## COL6A2 – Collagen type VI alpha 2 chain in Bos taurus [F1MKG2]

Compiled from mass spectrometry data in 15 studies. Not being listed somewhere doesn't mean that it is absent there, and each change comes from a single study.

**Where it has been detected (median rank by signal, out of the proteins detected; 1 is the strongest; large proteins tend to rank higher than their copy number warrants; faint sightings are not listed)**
• rumen epithelium: #73 of 3000 (1 study)
• anterior pituitary: #120 of 3800 (1 study)
• myoblasts: #280 of 4800 (1 study)
• skeletal muscle: #180 of 940 (1 study)
• foodcrust: #110 of 230 (1 study)
• longissimus thoracis muscle: #190 of 600 (1 study)
• testis: #920 of 4400 (1 study)
• submandibular gland: #910 of 3100 (1 study)
• corpus luteum: #1100 of 1700 (1 study)
• kidney: #2300 of 5200 (1 study)
• arcuate nucleus: #2600 of 4300 (1 study)

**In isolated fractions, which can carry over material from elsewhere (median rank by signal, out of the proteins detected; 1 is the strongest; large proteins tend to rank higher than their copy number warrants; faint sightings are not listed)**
• ovarian medulla, decellularized extracellular matrix: #25 of 2200 (1 study)
• ovarian cortex, decellularized extracellular matrix: #28 of 1900 (1 study)
• oviduct, decellularized extracellular matrix: #33 of 2500 (1 study)
• endometrium, decellularized extracellular matrix: #44 of 1900 (1 study)
• bone, hydroxylamine extract of residue: #46 of 290 (1 study)
• bone, guanidine HCl extract: #86 of 620 (1 study)
• bone, hydroxylamine extract: #83 of 410 (1 study)
• heart, mitochondria: #360 of 3500 (1 study)

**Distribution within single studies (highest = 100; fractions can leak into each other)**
• ovarian medulla decellularized extracellular matrix 100, ovarian cortex decellularized extracellular matrix 86, oviduct decellularized extracellular matrix 83, endometrium decellularized extracellular matrix 37

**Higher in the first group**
• TNFα/IL-6/sIL-6R cytokines vs untreated [culture medium of knee articular cartilage explants from 1-2-week-old calves]: 2.3-fold (n=3)
• mechanical injury vs uninjured [culture medium of knee articular cartilage explants from 1-2-week-old calves]: 2.6-fold (n=3)
• injury plus cytokines vs untreated [culture medium of knee articular cartilage explants from 1-2-week-old calves]: 5.7-fold (n=3)

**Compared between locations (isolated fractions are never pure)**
• endometrium vs oviduct [Bos taurus decellularized extracellular matrix]: 2.2-fold lower (n=10)